== Pleurotus ostreatus PLEOSDRAFT_1066640 – Ser-Thr-rich glycosyl-phosphatidyl-inositol-anchored membrane family-domain-containing protein ==

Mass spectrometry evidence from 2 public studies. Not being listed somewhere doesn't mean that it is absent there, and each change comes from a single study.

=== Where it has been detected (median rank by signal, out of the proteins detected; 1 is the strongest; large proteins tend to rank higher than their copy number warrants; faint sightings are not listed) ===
- cultured cells — rank 640 of 3500 (2 studies, 330 to 960)

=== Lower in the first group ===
- Pleurotus ostreatus mycelium grown in submerged culture; xylose only vs glucose only as carbon source: 2.2× (n=2)
- Pleurotus ostreatus mycelium grown in submerged culture; 30% glucose/70% xylose vs glucose only as carbon source: 2.4× (n=2)